# ZMO1127 (tRNA-dihydrouridine synthase), Zymomonas mobilis

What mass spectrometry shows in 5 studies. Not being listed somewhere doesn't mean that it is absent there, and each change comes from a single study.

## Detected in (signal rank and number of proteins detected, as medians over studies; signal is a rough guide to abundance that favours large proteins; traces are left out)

cultured cells	#820 of 1500 (5 studies, 790 to 1100)

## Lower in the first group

cell pellets of Zymomonas mobilis ZM4 expressing Caulobacter crescentus glycosyl hydrolase GH3; cellobiose-adapted growth vs glucose growth: 2.3× (n=3)
Zymomonas mobilis ZM4 cells grown in rich medium with glucose; aerobic vs anaerobic growth, rich medium, stationary phase: 2.2× (n=3)
anaerobic minimal-medium cultures of Zymomonas mobilis ZM4 grown on glucose; ammonium-limited shift to N2 fixation (2 h) vs ammonium-replete control at 2 h: 1.6× (n=2)
anaerobic minimal-medium cultures of Zymomonas mobilis ZM4 grown on glucose; 6 h vs first sample during ammonium-limited shift to N2 fixation: 2.5× (n=3)
Zymomonas mobilis ZM4 cultures grown anaerobically; 0.8 M ethanol vs untreated minimal medium: 1.8× (n=3)
Zymomonas mobilis ZM4 cultures grown anaerobically; 0.1 M isobutanol vs untreated minimal medium: 2× (n=4)
Zymomonas mobilis ZM4 cultures grown anaerobically; 0.15 M isobutanol vs untreated minimal medium: 2.5× (n=4)